Title: Pseudomonas aeruginosa Putative hydrolase (PA14_33420)

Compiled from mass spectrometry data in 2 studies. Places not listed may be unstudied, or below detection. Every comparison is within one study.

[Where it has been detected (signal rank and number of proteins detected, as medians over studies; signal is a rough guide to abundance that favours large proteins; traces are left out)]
- pellicle biofilm — no. 120 of 1800 (1 study)

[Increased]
- 24 h carbon starvation (after nitrogen starvation) vs 48 h nitrogen starvation, in Pseudomonas aeruginosa UCBPP-PA14 cells in MOPS minimal medium: 1.5-fold (n=4)

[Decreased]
- nutrient-replete growth vs 48 h nitrogen starvation, in Pseudomonas aeruginosa UCBPP-PA14 cells in MOPS minimal medium: 4.2-fold (n=4)